Tcc1l8.3, Putative proteasome regulatory ATPase subunit 3, Trypanosoma cruzi

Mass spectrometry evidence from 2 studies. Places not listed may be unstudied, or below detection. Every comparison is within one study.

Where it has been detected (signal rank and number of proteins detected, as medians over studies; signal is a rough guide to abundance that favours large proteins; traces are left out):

cultured cells (Trypanosoma cruzi with Rattus norvegicus)	rank 300 of 3100 (1 study)
cultured cells	rank 680 of 2600 (2 studies, 510 to 850)
cultured cells	rank 660 of 1900 (1 study)

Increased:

metacyclic trypomastigotes vs epimastigotes, in Trypanosoma cruzi Sylvio X10 metacyclic trypomastigotes purified from culture vs Trypanosoma cruzi Sylvio X10 epimastigotes from axenic culture: 1.5x (n=4)
amastigotes vs epimastigotes, in Trypanosoma cruzi Sylvio X10 amastigotes purified from infected H9-C2 cardiomyocyte cultures vs Trypanosoma cruzi Sylvio X10 epimastigotes from axenic culture: 1.8x (n=4)
cell-derived trypomastigotes vs epimastigotes, in Trypanosoma cruzi Sylvio X10 cell culture-derived trypomastigotes from infected H9-C2 cardiomyocyte cultures vs Trypanosoma cruzi Sylvio X10 epimastigotes from axenic culture: 1.7x (n=4)